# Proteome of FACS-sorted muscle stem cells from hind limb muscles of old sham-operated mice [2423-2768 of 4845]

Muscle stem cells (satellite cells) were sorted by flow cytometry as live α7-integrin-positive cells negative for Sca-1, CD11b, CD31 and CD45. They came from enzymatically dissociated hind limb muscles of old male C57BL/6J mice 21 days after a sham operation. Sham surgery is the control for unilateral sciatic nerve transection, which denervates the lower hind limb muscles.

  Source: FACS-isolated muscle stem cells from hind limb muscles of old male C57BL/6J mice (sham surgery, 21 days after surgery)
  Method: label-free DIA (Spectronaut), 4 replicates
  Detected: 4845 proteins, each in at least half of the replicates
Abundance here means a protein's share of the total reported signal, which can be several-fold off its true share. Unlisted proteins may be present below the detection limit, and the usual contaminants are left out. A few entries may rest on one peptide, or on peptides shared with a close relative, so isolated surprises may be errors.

| Rank | Symbol | Name | Amount (ppm) | Seen in |
| --- | --- | --- | --- | --- |
| 2423 | Pdk2 | [Pyruvate dehydrogenase (acetyl-transferring)] kinase isozyme 2, mitochondrial | 48 | 4/4 |
| 2424 | Ddx50 | ATP-dependent RNA helicase DDX50 | 48 | 4/4 |
| 2425 | Serf2 | Small EDRK-rich factor 2 | 48 | 4/4 |
| 2426 | Pld3 | 5'-3' exonuclease PLD3 | 48 | 4/4 |
| 2427 | Fen1 | Flap endonuclease 1 | 48 | 4/4 |
| 2428 | Flnb | Filamin-B | 48 | 4/4 |
| 2429 | Gsk3a | Glycogen synthase kinase-3 alpha | 48 | 4/4 |
| 2430 | Tm9sf4 | Transmembrane 9 superfamily member 4 | 48 | 4/4 |
| 2431 | Hdac1 | Histone deacetylase 1 | 48 | 4/4 |
| 2432 | Gnb4 | Guanine nucleotide-binding protein subunit beta-4 | 48 | 4/4 |
| 2433 | Trip6 | Thyroid receptor-interacting protein 6 | 48 | 4/4 |
| 2434 | Pbdc1 | Protein PBDC1 | 48 | 4/4 |
| 2435 | Cpq | Carboxypeptidase Q | 48 | 4/4 |
| 2436 | Sypl1 | Synaptophysin-like protein 1 | 47 | 4/4 |
| 2437 | Colgalt1 | Procollagen galactosyltransferase 1 | 47 | 4/4 |
| 2438 | Iws1 | Protein IWS1 homolog | 47 | 4/4 |
| 2439 | Ddi2 | Protein DDI1 homolog 2 | 47 | 4/4 |
| 2440 | Isg20l2 | Interferon-stimulated 20 kDa exonuclease-like 2 | 47 | 4/4 |
| 2441 | Sipa1 | Signal-induced proliferation-associated protein 1 | 47 | 4/4 |
| 2442 | Gtf3c5 | General transcription factor 3C polypeptide 5 | 47 | 4/4 |
| 2443 | Tusc3 | Dolichyl-diphosphooligosaccharide--protein glycosyltransferase subunit TUSC3 | 47 | 3/4 |
| 2444 | Oard1 | ADP-ribose glycohydrolase OARD1 | 47 | 4/4 |
| 2445 | Tmem165 | Putative divalent cation/proton antiporter TMEM165 | 47 | 4/4 |
| 2446 | Rnf40 | E3 ubiquitin-protein ligase BRE1B | 47 | 4/4 |
| 2447 | Aldh1b1 | Aldehyde dehydrogenase X, mitochondrial | 47 | 4/4 |
| 2448 | Sts | Steryl-sulfatase | 47 | 4/4 |
| 2449 | Polr2j | DNA-directed RNA polymerase II subunit RPB11 | 47 | 4/4 |
| 2450 | Plod3 | Multifunctional procollagen lysine hydroxylase and glycosyltransferase LH3 | 47 | 4/4 |
| 2451 | Cnot2 | CCR4-NOT transcription complex subunit 2 | 47 | 4/4 |
| 2452 | Ubac2 | Ubiquitin-associated domain-containing protein 2 | 47 | 4/4 |
| 2453 | Inf2 | Inverted formin-2 | 47 | 4/4 |
| 2454 | Sympk | Symplekin | 47 | 4/4 |
| 2455 | Mrps30 | Large ribosomal subunit protein mL65 | 47 | 4/4 |
| 2456 | Rab23 | Ras-related protein Rab-23 | 47 | 4/4 |
| 2457 | Fip1l1 | Pre-mRNA 3'-end-processing factor FIP1 | 47 | 4/4 |
| 2458 | Galnt2 | Polypeptide N-acetylgalactosaminyltransferase 2 | 47 | 4/4 |
| 2459 | Cst3 | Cystatin-C | 47 | 4/4 |
| 2460 | Hypk | Huntingtin-interacting protein K | 47 | 4/4 |
| 2461 | Ppp2r5e | Serine/threonine-protein phosphatase 2A 56 kDa regulatory subunit epsilon isoform | 47 | 4/4 |
| 2462 | Phldb1 | Pleckstrin homology-like domain family B member 1 | 47 | 4/4 |
| 2463 | Lars1 | Leucine--tRNA ligase, cytoplasmic | 47 | 4/4 |
| 2464 | Ndufaf2 | NADH dehydrogenase [ubiquinone] 1 alpha subcomplex assembly factor 2 | 47 | 4/4 |
| 2465 | Abcb1b | ATP-dependent translocase ABCB1 | 47 | 4/4 |
| 2466 | Tmem19 | Transmembrane protein 19 | 47 | 4/4 |
| 2467 | Cops7a | COP9 signalosome complex subunit 7a | 47 | 4/4 |
| 2468 | Selenof | Selenoprotein F | 46 | 4/4 |
| 2469 | Dpy19l3 | Protein C-mannosyl-transferase DPY19L3 | 46 | 4/4 |
| 2470 | Pafah1b3 | Platelet-activating factor acetylhydrolase IB subunit alpha1 | 46 | 4/4 |
| 2471 | Ctsf | Cathepsin F | 46 | 4/4 |
| 2472 | Spag9 | C-Jun-amino-terminal kinase-interacting protein 4 | 46 | 4/4 |
| 2473 | Nudt16 | U8 snoRNA-decapping enzyme | 46 | 4/4 |
| 2474 | Col4a2 | Collagen alpha-2(IV) chain | 46 | 4/4 |
| 2475 | Opa3 | Optic atrophy 3 protein homolog | 46 | 4/4 |
| 2476 | Srp54 | Signal recognition particle subunit SRP54 | 46 | 4/4 |
| 2477 | Nfkb1 | Nuclear factor NF-kappa-B p105 subunit | 46 | 4/4 |
| 2478 | Ppp4r2 | Serine/threonine-protein phosphatase 4 regulatory subunit 2 | 46 | 4/4 |
| 2479 | Morf4l2 | Mortality factor 4-like protein 2 | 46 | 4/4 |
| 2480 | Kirrel1 | Kin of IRRE-like protein 1 | 46 | 4/4 |
| 2481 | Adgre5 | Adhesion G protein-coupled receptor E5 | 46 | 4/4 |
| 2482 | Diaph2 | Protein diaphanous homolog 2 | 46 | 4/4 |
| 2483 | Col6a1 | Collagen alpha-1(VI) chain | 46 | 4/4 |
| 2484 | Dhdh | Trans-1,2-dihydrobenzene-1,2-diol dehydrogenase | 46 | 4/4 |
| 2485 | Ppfibp1 | Liprin-beta-1 | 46 | 4/4 |
| 2486 | Fam76b | Protein FAM76B | 46 | 4/4 |
| 2487 | Prrc2a | Protein PRRC2A | 46 | 4/4 |
| 2488 | Micu2 | Calcium uptake protein 2, mitochondrial | 46 | 4/4 |
| 2489 | Xpnpep1 | Xaa-Pro aminopeptidase 1 | 46 | 4/4 |
| 2490 | Naa50 | N-alpha-acetyltransferase 50 | 46 | 4/4 |
| 2491 | Sugp1 | SURP and G-patch domain-containing protein 1 | 46 | 4/4 |
| 2492 | Hgs | Hepatocyte growth factor-regulated tyrosine kinase substrate | 46 | 4/4 |
| 2493 | Ube2v1 | Ubiquitin-conjugating enzyme E2 variant 1 | 46 | 4/4 |
| 2494 | Gnl3 | Guanine nucleotide-binding protein-like 3 | 46 | 4/4 |
| 2495 | Eif6 | Eukaryotic translation initiation factor 6 | 45 | 4/4 |
| 2496 | Cnpy4 | Protein canopy homolog 4 | 45 | 4/4 |
| 2497 | Clmn | Calmin | 45 | 4/4 |
| 2498 | Plaa | Phospholipase A-2-activating protein | 45 | 4/4 |
| 2499 | Mrpl24 | Large ribosomal subunit protein uL24m | 45 | 4/4 |
| 2500 | Tmem38a | Trimeric intracellular cation channel type A | 45 | 4/4 |
| 2501 | Il34 | Interleukin-34 | 45 | 4/4 |
| 2502 | Mgll | Monoglyceride lipase | 45 | 4/4 |
| 2503 | Ppih | Peptidyl-prolyl cis-trans isomerase H | 45 | 4/4 |
| 2504 | Ppme1 | Protein phosphatase methylesterase 1 | 45 | 4/4 |
| 2505 | Ctdp1 | RNA polymerase II subunit A C-terminal domain phosphatase | 45 | 4/4 |
| 2506 | Ipo4 | Importin-4 | 45 | 4/4 |
| 2507 | Ppp5c | Serine/threonine-protein phosphatase 5 | 45 | 4/4 |
| 2508 | Gcdh | Glutaryl-CoA dehydrogenase, mitochondrial | 45 | 4/4 |
| 2509 | Hsph1 | Heat shock protein 105 kDa | 45 | 4/4 |
| 2510 | Fmo2 | Dimethylaniline monooxygenase [N-oxide-forming] 2 | 45 | 4/4 |
| 2511 | Mtnd1 | NADH-ubiquinone oxidoreductase chain 1 | 45 | 4/4 |
| 2512 | Nudt5 | ADP-sugar pyrophosphatase | 45 | 4/4 |
| 2513 | Rbm28 | RNA-binding protein 28 | 45 | 4/4 |
| 2514 | Rab22a | Ras-related protein Rab-22A | 45 | 4/4 |
| 2515 | Smad2 | Mothers against decapentaplegic homolog 2 | 45 | 4/4 |
| 2516 | Lamtor5 | Ragulator complex protein LAMTOR5 | 45 | 4/4 |
| 2517 | Mef2a | Myocyte-specific enhancer factor 2A | 44 | 4/4 |
| 2518 | Cul4b | Cullin-4B | 44 | 4/4 |
| 2519 | Rfc2 | Replication factor C subunit 2 | 44 | 4/4 |
| 2520 | Luzp1 | Leucine zipper protein 1 | 44 | 4/4 |
| 2521 | Commd7 | COMM domain-containing protein 7 | 44 | 4/4 |
| 2522 | Jak1 | Tyrosine-protein kinase JAK1 | 44 | 4/4 |
| 2523 | Nsd3 | Histone-lysine N-methyltransferase NSD3 | 44 | 4/4 |
| 2524 | Aif1l | Allograft inflammatory factor 1-like | 44 | 4/4 |
| 2525 | Nop2 | 28S rRNA (cytosine-C(5))-methyltransferase | 44 | 4/4 |
| 2526 | Rab3d | Ras-related protein Rab-3D | 44 | 4/4 |
| 2527 | Chtop | Chromatin target of PRMT1 protein | 44 | 4/4 |
| 2528 | Sgcb | Beta-sarcoglycan | 44 | 4/4 |
| 2529 | Hdhd2 | Haloacid dehalogenase-like hydrolase domain-containing protein 2 | 44 | 4/4 |
| 2530 | Jagn1 | Protein jagunal homolog 1 | 44 | 4/4 |
| 2531 | Ckap5 | Cytoskeleton-associated protein 5 | 44 | 4/4 |
| 2532 | Mad1l1 | Mitotic spindle assembly checkpoint protein MAD1 | 44 | 4/4 |
| 2533 | Rabggtb | Geranylgeranyl transferase type-2 subunit beta | 44 | 4/4 |
| 2534 | Lsm12 | Protein LSM12 | 44 | 4/4 |
| 2535 | Pdcd4 | Programmed cell death protein 4 | 44 | 4/4 |
| 2536 | Smad4 | Mothers against decapentaplegic homolog 4 | 44 | 4/4 |
| 2537 | Dtymk | Thymidylate kinase | 44 | 4/4 |
| 2538 | Ergic3 | Endoplasmic reticulum-Golgi intermediate compartment protein 3 | 44 | 4/4 |
| 2539 | Ada | Adenosine deaminase | 44 | 4/4 |
| 2540 | Ctdsp1 | Carboxy-terminal domain RNA polymerase II polypeptide A small phosphatase 1 | 44 | 4/4 |
| 2541 | Sap130 | Histone deacetylase complex subunit SAP130 | 44 | 4/4 |
| 2542 | Fam114a1 | Protein Noxp20 | 44 | 4/4 |
| 2543 | Timm8a1 | Mitochondrial import inner membrane translocase subunit Tim8 A | 44 | 4/4 |
| 2544 | Farp1 | FERM, ARHGEF and pleckstrin domain-containing protein 1 | 44 | 4/4 |
| 2545 | Uchl5 | Ubiquitin carboxyl-terminal hydrolase isozyme L5 | 43 | 4/4 |
| 2546 | Acap2 | Arf-GAP with coiled-coil, ANK repeat and PH domain-containing protein 2 | 43 | 4/4 |
| 2547 | Chmp1b2 | Charged multivesicular body protein 1B2 | 43 | 4/4 |
| 2548 | Ctsl | Procathepsin L | 43 | 4/4 |
| 2549 | Rragc | Ras-related GTP-binding protein C | 43 | 4/4 |
| 2550 | Npm3 | Nucleoplasmin-3 | 43 | 4/4 |
| 2551 | Phip | PH-interacting protein | 43 | 4/4 |
| 2552 | Wtap | Pre-mRNA-splicing regulator WTAP | 43 | 4/4 |
| 2553 | Ash2l | Set1/Ash2 histone methyltransferase complex subunit ASH2 | 43 | 4/4 |
| 2554 | Fbxo22 | F-box only protein 22 | 43 | 4/4 |
| 2555 | Utp3 | Something about silencing protein 10 | 43 | 4/4 |
| 2556 | Gpx4 | Phospholipid hydroperoxide glutathione peroxidase GPX4 | 43 | 4/4 |
| 2557 | Crnkl1 | Crooked neck-like protein 1 | 43 | 4/4 |
| 2558 | Crlf1 | Cytokine receptor-like factor 1 | 43 | 4/4 |
| 2559 | Mia3 | Transport and Golgi organization protein 1 homolog | 43 | 4/4 |
| 2560 | Cask | Peripheral plasma membrane protein CASK | 43 | 4/4 |
| 2561 | Tmem106b | Transmembrane protein 106B | 43 | 4/4 |
| 2562 | Pcgf2/Bmi1 | Polycomb group RING finger protein 2 | 43 | 4/4 |
| 2563 | Eif5b | Eukaryotic translation initiation factor 5B | 43 | 4/4 |
| 2564 | Jpt2 | Jupiter microtubule associated homolog 2 | 43 | 4/4 |
| 2565 | Hsd17b4 | Peroxisomal multifunctional enzyme type 2 | 43 | 4/4 |
| 2566 | Gtpbp1 | GTP-binding protein 1 | 43 | 4/4 |
| 2567 | Abce1 | ATP-binding cassette sub-family E member 1 | 43 | 4/4 |
| 2568 | Pecr | Peroxisomal trans-2-enoyl-CoA reductase | 43 | 4/4 |
| 2569 | Ppp1r1b | Protein phosphatase 1 regulatory subunit 1B | 43 | 4/4 |
| 2570 | Bcas2 | Pre-mRNA-splicing factor SPF27 | 43 | 4/4 |
| 2571 | Lage3 | EKC/KEOPS complex subunit Lage3 | 43 | 4/4 |
| 2572 | Plcl1 | Inactive phospholipase C-like protein 1 | 43 | 4/4 |
| 2573 | Prodh | Proline dehydrogenase 1, mitochondrial | 43 | 4/4 |
| 2574 | Dpp7 | Dipeptidyl peptidase 2 | 43 | 4/4 |
| 2575 | Gtf2f2 | General transcription factor IIF subunit 2 | 43 | 4/4 |
| 2576 | Uap1 | UDP-N-acetylhexosamine pyrophosphorylase | 43 | 4/4 |
| 2577 | Fxyd6 | FXYD domain-containing ion transport regulator 6 | 43 | 4/4 |
| 2578 | Tomm34 | Mitochondrial import receptor subunit TOM34 | 43 | 4/4 |
| 2579 | Cldn1 | Claudin-1 | 43 | 4/4 |
| 2580 | Brcc3dc | Lys-63-specific deubiquitinase BRCC36-like | 43 | 3/4 |
| 2581 | Ccdc134 | Coiled-coil domain-containing protein 134 | 43 | 4/4 |
| 2582 | Polr2i | DNA-directed RNA polymerase II subunit RPB9 | 43 | 4/4 |
| 2583 | Kyat3 | Kynurenine--oxoglutarate transaminase 3 | 43 | 4/4 |
| 2584 | Yipf4 | Protein YIPF4 | 43 | 4/4 |
| 2585 | Stk25 | Serine/threonine-protein kinase 25 | 43 | 4/4 |
| 2586 | Mtres1 | Mitochondrial transcription rescue factor 1 | 43 | 4/4 |
| 2587 | Ppm1g | Protein phosphatase 1G | 43 | 4/4 |
| 2588 | Pald1 | Paladin | 42 | 4/4 |
| 2589 | Flot2 | Flotillin-2 | 42 | 4/4 |
| 2590 | Snx27 | Sorting nexin-27 | 42 | 4/4 |
| 2591 | Ppp4c | Serine/threonine-protein phosphatase 4 catalytic subunit | 42 | 4/4 |
| 2592 | Cers2 | Ceramide synthase 2 | 42 | 4/4 |
| 2593 | Dctn1 | Dynactin subunit 1 | 42 | 4/4 |
| 2594 | Mrps33 | Small ribosomal subunit protein mS33 | 42 | 4/4 |
| 2595 | Dnajb4 | DnaJ homolog subfamily B member 4 | 42 | 4/4 |
| 2596 | Tmem209 | Transmembrane protein 209 | 42 | 4/4 |
| 2597 | Polb | DNA polymerase beta | 42 | 4/4 |
| 2598 | Dpy19l1 | Protein C-mannosyl-transferase DPY19L1 | 42 | 4/4 |
| 2599 | Mrpl14 | Large ribosomal subunit protein uL14m | 42 | 4/4 |
| 2600 | Sypl2 | Synaptophysin-like protein 2 | 42 | 4/4 |
| 2601 | Impact | Protein IMPACT | 42 | 4/4 |
| 2602 | Flii | Protein flightless-1 homolog | 42 | 4/4 |
| 2603 | Slc7a5 | Large neutral amino acids transporter small subunit 1 | 42 | 4/4 |
| 2604 | Otud6b | Deubiquitinase OTUD6B | 42 | 4/4 |
| 2605 | Cbs | Cystathionine beta-synthase | 42 | 4/4 |
| 2606 | Rnf20 | E3 ubiquitin-protein ligase BRE1A | 42 | 4/4 |
| 2607 | Mnat1 | CDK-activating kinase assembly factor MAT1 | 42 | 4/4 |
| 2608 | Dcaf7 | DDB1- and CUL4-associated factor 7 | 42 | 4/4 |
| 2609 | Wdr12 | Ribosome biogenesis protein WDR12 | 42 | 4/4 |
| 2610 | Ythdf1 | YTH domain-containing family protein 1 | 42 | 4/4 |
| 2611 | Fmo1 | Flavin-containing monooxygenase 1 | 42 | 4/4 |
| 2612 | Cspg4 | Chondroitin sulfate proteoglycan 4 | 42 | 4/4 |
| 2613 | Rragb/Rraga | Ras-related GTP-binding protein B | 42 | 4/4 |
| 2614 | Usp15 | Ubiquitin carboxyl-terminal hydrolase 15 | 42 | 4/4 |
| 2615 | Ifitm3 | Interferon-induced transmembrane protein 3 | 42 | 4/4 |
| 2616 | Znf593 | Zinc finger protein 593 | 42 | 4/4 |
| 2617 | Ebp | 3-beta-hydroxysteroid-Delta(8),Delta(7)-isomerase | 42 | 4/4 |
| 2618 | Ccny | Cyclin-Y | 42 | 4/4 |
| 2619 | Arl6ip1 | ADP-ribosylation factor-like protein 6-interacting protein 1 | 42 | 4/4 |
| 2620 | Ndufa3 | NADH dehydrogenase [ubiquinone] 1 alpha subcomplex subunit 3 | 42 | 4/4 |
| 2621 | Dcaf1 | DDB1- and CUL4-associated factor 1 | 42 | 4/4 |
| 2622 | Rnpep | Aminopeptidase B | 42 | 4/4 |
| 2623 | Cul2 | Cullin-2 | 42 | 4/4 |
| 2624 | Plekha6 | Pleckstrin homology domain-containing family A member 6 | 42 | 4/4 |
| 2625 | Itgav | Integrin alpha-V | 42 | 4/4 |
| 2626 | Map3k20 | Mitogen-activated protein kinase kinase kinase 20 | 42 | 4/4 |
| 2627 | Plb1 | Phospholipase B1, membrane-associated | 42 | 3/4 |
| 2628 | Gsdma | Gasdermin-A | 42 | 4/4 |
| 2629 | Tex10 | Testis-expressed protein 10 | 42 | 4/4 |
| 2630 | Zc3h14 | Zinc finger CCCH domain-containing protein 14 | 41 | 4/4 |
| 2631 | Specc1 | Cytospin-B | 41 | 4/4 |
| 2632 | Dctn4 | Dynactin subunit 4 | 41 | 4/4 |
| 2633 | Trim72 | Tripartite motif-containing protein 72 | 41 | 4/4 |
| 2634 | Wdr70 | WD repeat-containing protein 70 | 41 | 4/4 |
| 2635 | Prorsd1 | Prolyl-tRNA synthetase associated domain-containing protein 1 | 41 | 4/4 |
| 2636 | Ppil4 | Peptidyl-prolyl cis-trans isomerase-like 4 | 41 | 4/4 |
| 2637 | Nrf1 | Nuclear respiratory factor 1 | 41 | 4/4 |
| 2638 | Raf1 | RAF proto-oncogene serine/threonine-protein kinase | 41 | 4/4 |
| 2639 | Fads3 | Fatty acid desaturase 3 | 41 | 4/4 |
| 2640 | Psat1 | Phosphoserine aminotransferase | 41 | 4/4 |
| 2641 | Nexn | Nexilin | 41 | 4/4 |
| 2642 | Q6PIU9 | Uncharacterized protein FLJ45252 homolog | 41 | 4/4 |
| 2643 | Gab1 | GRB2-associated-binding protein 1 | 41 | 4/4 |
| 2644 | Pofut2 | GDP-fucose protein O-fucosyltransferase 2 | 41 | 4/4 |
| 2645 | Sqstm1 | Sequestosome-1 | 41 | 4/4 |
| 2646 | Gamt | Guanidinoacetate N-methyltransferase | 41 | 4/4 |
| 2647 | Lrrc57 | Leucine-rich repeat-containing protein 57 | 41 | 4/4 |
| 2648 | Cdkn2c | Cyclin-dependent kinase 4 inhibitor C | 41 | 4/4 |
| 2649 | Ldb3 | LIM domain-binding protein 3 | 41 | 4/4 |
| 2650 | Adam17 | Disintegrin and metalloproteinase domain-containing protein 17 | 41 | 4/4 |
| 2651 | Rbms3 | RNA-binding motif, single-stranded-interacting protein 3 | 41 | 4/4 |
| 2652 | Col1a2 | Collagen alpha-2(I) chain | 41 | 4/4 |
| 2653 | Yap1 | Transcriptional coactivator YAP1 | 41 | 4/4 |
| 2654 | Ccdc6 | Coiled-coil domain-containing protein 6 | 41 | 4/4 |
| 2655 | Rrs1 | Ribosome biogenesis regulatory protein homolog | 41 | 4/4 |
| 2656 | Setd2 | Histone-lysine N-methyltransferase SETD2 | 41 | 4/4 |
| 2657 | Sh3glb2 | Endophilin-B2 | 41 | 4/4 |
| 2658 | Ttc33 | Tetratricopeptide repeat protein 33 | 41 | 4/4 |
| 2659 | Rras2 | Ras-related protein R-Ras2 | 41 | 4/4 |
| 2660 | Tpd52 | Tumor protein D52 | 41 | 4/4 |
| 2661 | Gnai1 | Guanine nucleotide-binding protein G(i) subunit alpha-1 | 41 | 4/4 |
| 2662 | Pip4k2c | Phosphatidylinositol 5-phosphate 4-kinase type-2 gamma | 40 | 4/4 |
| 2663 | Pym1 | Partner of Y14 and mago | 40 | 4/4 |
| 2664 | Ppp2r5a | Serine/threonine-protein phosphatase 2A 56 kDa regulatory subunit alpha isoform | 40 | 4/4 |
| 2665 | Ndufa11 | NADH dehydrogenase [ubiquinone] 1 alpha subcomplex subunit 11 | 40 | 4/4 |
| 2666 | Hras | GTPase HRas | 40 | 4/4 |
| 2667 | Ctps2 | CTP synthase 2 | 40 | 4/4 |
| 2668 | Prpsap2 | Phosphoribosyl pyrophosphate synthase-associated protein 2 | 40 | 4/4 |
| 2669 | Cr1l | Complement component receptor 1-like protein | 40 | 4/4 |
| 2670 | Hpcal1 | Hippocalcin-like protein 1 | 40 | 4/4 |
| 2671 | Nt5c | 5'(3')-deoxyribonucleotidase, cytosolic type | 40 | 4/4 |
| 2672 | Brcc3 | Lys-63-specific deubiquitinase BRCC36 | 40 | 4/4 |
| 2673 | Pus1 | Pseudouridylate synthase 1 homolog | 40 | 4/4 |
| 2674 | Swi5 | DNA repair protein SWI5 homolog | 40 | 4/4 |
| 2675 | Ptbp2 | Polypyrimidine tract-binding protein 2 | 40 | 4/4 |
| 2676 | Rrp1b | Ribosomal RNA processing protein 1 homolog B | 40 | 4/4 |
| 2677 | Dhrs4 | Dehydrogenase/reductase SDR family member 4 | 40 | 4/4 |
| 2678 | Pum1 | Pumilio homolog 1 | 40 | 4/4 |
| 2679 | Cdh2 | Cadherin-2 | 40 | 4/4 |
| 2680 | Rpl22l1 | Ribosomal protein eL22-like 1 | 40 | 4/4 |
| 2681 | Cenpa | Histone H3-like centromeric protein A | 40 | 4/4 |
| 2682 | Rp2 | Protein XRP2 | 40 | 4/4 |
| 2683 | Epn1 | Epsin-1 | 40 | 4/4 |
| 2684 | Prkra | Interferon-inducible double-stranded RNA-dependent protein kinase activator A | 40 | 4/4 |
| 2685 | Fry | Protein furry homolog | 40 | 4/4 |
| 2686 | Adissp | Adipose-secreted signaling protein | 40 | 4/4 |
| 2687 | Ncoa1 | Nuclear receptor coactivator 1 | 40 | 4/4 |
| 2688 | Sephs2 | Selenide, water dikinase 2 | 40 | 4/4 |
| 2689 | Bgn | Biglycan | 40 | 4/4 |
| 2690 | Larp7 | La-related protein 7 | 40 | 4/4 |
| 2691 | Mindy1 | Ubiquitin carboxyl-terminal hydrolase MINDY-1 | 39 | 4/4 |
| 2692 | Ube2j1 | Ubiquitin-conjugating enzyme E2 J1 | 39 | 4/4 |
| 2693 | Dbr1 | Lariat debranching enzyme | 39 | 4/4 |
| 2694 | Tbcel | Tubulin-specific chaperone cofactor E-like protein | 39 | 4/4 |
| 2695 | Cpsf1 | Cleavage and polyadenylation specificity factor subunit 1 | 39 | 4/4 |
| 2696 | Spout1 | 28S rRNA (uridine-N(3))-methyltransferase | 39 | 4/4 |
| 2697 | Gapvd1 | GTPase-activating protein and VPS9 domain-containing protein 1 | 39 | 4/4 |
| 2698 | Fam107b | Protein FAM107B | 39 | 4/4 |
| 2699 | Lancl2 | LanC-like protein 2 | 39 | 4/4 |
| 2700 | Bdh1 | D-beta-hydroxybutyrate dehydrogenase, mitochondrial | 39 | 4/4 |
| 2701 | Gnpda1 | Glucosamine-6-phosphate deaminase 1 | 39 | 4/4 |
| 2702 | Cdk5 | Cyclin-dependent kinase 5 | 39 | 4/4 |
| 2703 | Rbm7 | RNA-binding protein 7 | 39 | 4/4 |
| 2704 | Acsl1 | Long-chain-fatty-acid--CoA ligase 1 | 39 | 4/4 |
| 2705 | Git1 | ARF GTPase-activating protein GIT1 | 39 | 4/4 |
| 2706 | Wdr46 | WD repeat-containing protein 46 | 39 | 4/4 |
| 2707 | Trip12 | E3 ubiquitin-protein ligase TRIP12 | 39 | 4/4 |
| 2708 | Pkn2 | Serine/threonine-protein kinase N2 | 39 | 4/4 |
| 2709 | Atp6v1e1 | V-type proton ATPase subunit E 1 | 39 | 4/4 |
| 2710 | Tom1l2 | TOM1-like protein 2 | 39 | 4/4 |
| 2711 | Cyp2d26 | Cytochrome P450 2D26 | 39 | 4/4 |
| 2712 | Larp4b | La-related protein 4B | 39 | 2/4 |
| 2713 | Peg3 | Paternally-expressed gene 3 protein | 39 | 4/4 |
| 2714 | Nucb2 | Nucleobindin-2 | 39 | 4/4 |
| 2715 | Imp3 | U3 small nucleolar ribonucleoprotein protein IMP3 | 39 | 4/4 |
| 2716 | Rab9a | Ras-related protein Rab-9A | 39 | 4/4 |
| 2717 | Ddx47 | Probable ATP-dependent RNA helicase DDX47 | 39 | 4/4 |
| 2718 | Setd7 | Histone-lysine N-methyltransferase SETD7 | 39 | 4/4 |
| 2719 | Clpx | ATP-dependent clpX-like chaperone, mitochondrial | 39 | 4/4 |
| 2720 | Uhrf2 | E3 ubiquitin-protein ligase UHRF2 | 39 | 4/4 |
| 2721 | Dctn5 | Dynactin subunit 5 | 39 | 4/4 |
| 2722 | Slc25a20 | Mitochondrial carnitine/acylcarnitine carrier protein | 39 | 4/4 |
| 2723 | Nvl | Nuclear valosin-containing protein-like | 38 | 4/4 |
| 2724 | Cep135 | Centrosomal protein of 135 kDa | 38 | 4/4 |
| 2725 | Capn6 | Calpain-6 | 38 | 4/4 |
| 2726 | Cxxc5 | CXXC-type zinc finger protein 5 | 38 | 3/4 |
| 2727 | Meaf6 | Chromatin modification-related protein MEAF6 | 38 | 4/4 |
| 2728 | Fam50a | Protein FAM50A | 38 | 4/4 |
| 2729 | Dip2a | Disco-interacting protein 2 homolog A | 38 | 4/4 |
| 2730 | Smarca2 | SWI/SNF-related matrix-associated actin-dependent regulator of chromatin subfamily A member 2 | 38 | 4/4 |
| 2731 | Ppig | Peptidyl-prolyl cis-trans isomerase G | 38 | 4/4 |
| 2732 | Qrich1 | Transcriptional regulator QRICH1 | 38 | 4/4 |
| 2733 | Map1a | Microtubule-associated protein 1A | 38 | 4/4 |
| 2734 | Stpg2 | Sperm-tail PG-rich repeat-containing protein 2 | 38 | 3/4 |
| 2735 | Grpel1 | GrpE protein homolog 1, mitochondrial | 38 | 4/4 |
| 2736 | Ints1 | Integrator complex subunit 1 | 38 | 4/4 |
| 2737 | Plpp3 | Phospholipid phosphatase 3 | 38 | 4/4 |
| 2738 | Col28a1 | Collagen alpha-1(XXVIII) chain | 38 | 2/4 |
| 2739 | Med20 | Mediator of RNA polymerase II transcription subunit 20 | 38 | 4/4 |
| 2740 | Notch3 | Neurogenic locus notch homolog protein 3 | 38 | 4/4 |
| 2741 | Ube2z | Ubiquitin-conjugating enzyme E2 Z | 38 | 4/4 |
| 2742 | Cpsf3 | Cleavage and polyadenylation specificity factor subunit 3 | 38 | 4/4 |
| 2743 | Abca6 | ATP-binding cassette sub-family A member 6 | 38 | 4/4 |
| 2744 | Vbp1 | Prefoldin subunit 3 | 38 | 4/4 |
| 2745 | Tmem214 | Transmembrane protein 214 | 38 | 4/4 |
| 2746 | Ap3m1 | AP-3 complex subunit mu-1 | 38 | 4/4 |
| 2747 | Gm2a | Ganglioside GM2 activator | 38 | 4/4 |
| 2748 | Abcb8 | Mitochondrial potassium channel ATP-binding subunit | 38 | 4/4 |
| 2749 | Sdf2 | Stromal cell-derived factor 2 | 38 | 4/4 |
| 2750 | Synj2bp | Synaptojanin-2-binding protein | 38 | 4/4 |
| 2751 | Acsl3 | Fatty acid CoA ligase Acsl3 | 38 | 4/4 |
| 2752 | Hagh | Hydroxyacylglutathione hydrolase, mitochondrial | 38 | 4/4 |
| 2753 | Bacc1 | BPTF-associated chromatin complex component 1 | 38 | 4/4 |
| 2754 | Sec62 | Translocation protein SEC62 | 38 | 4/4 |
| 2755 | Mrpl18 | Large ribosomal subunit protein uL18m | 38 | 4/4 |
| 2756 | Nudt16l1 | Tudor-interacting repair regulator protein | 38 | 4/4 |
| 2757 | Dnaja3 | DnaJ homolog subfamily A member 3, mitochondrial | 38 | 4/4 |
| 2758 | Ocrl | Inositol polyphosphate 5-phosphatase OCRL | 38 | 4/4 |
| 2759 | Chmp2a | Charged multivesicular body protein 2a | 38 | 4/4 |
| 2760 | Sltm | SAFB-like transcription modulator | 38 | 4/4 |
| 2761 | Prmt5 | Protein arginine N-methyltransferase 5 | 38 | 4/4 |
| 2762 | Uchl1 | Ubiquitin carboxyl-terminal hydrolase isozyme L1 | 37 | 4/4 |
| 2763 | Unc45a | Protein unc-45 homolog A | 37 | 4/4 |
| 2764 | Brat1 | Integrator complex assembly factor BRAT1 | 37 | 4/4 |
| 2765 | Hsbp1 | Heat shock factor-binding protein 1 | 37 | 4/4 |
| 2766 | Rasa3 | Ras GTPase-activating protein 3 | 37 | 4/4 |
| 2767 | Arb2a | Cotranscriptional regulator ARB2A | 37 | 4/4 |
| 2768 | Gpatch11 | G patch domain-containing protein 11 | 37 | 4/4 |